# Rattus norvegicus Follistatin (Fst)

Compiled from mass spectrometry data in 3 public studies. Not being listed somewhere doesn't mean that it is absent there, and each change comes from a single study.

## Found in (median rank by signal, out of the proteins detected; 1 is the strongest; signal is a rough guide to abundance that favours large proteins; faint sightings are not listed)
bone marrow mesenchymal stromal cells — #2700 of 7300 (1 study)
heart primordium — #4700 of 7200 (1 study)

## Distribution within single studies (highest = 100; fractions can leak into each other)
microvascular fragment spheroids 100, angiotumoroids 15

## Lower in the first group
angiotumoroid (tumor cells plus microvascular fragments) vs microvascular fragment spheroid, in angiotumoroids of primary rat breast tumor cells co-cultured with adipose-derived microvascular fragments in low-attachment culture vs spheroids of rat adipose-derived microvascular fragments grown in low-attachment culture: 5.9× (n=4)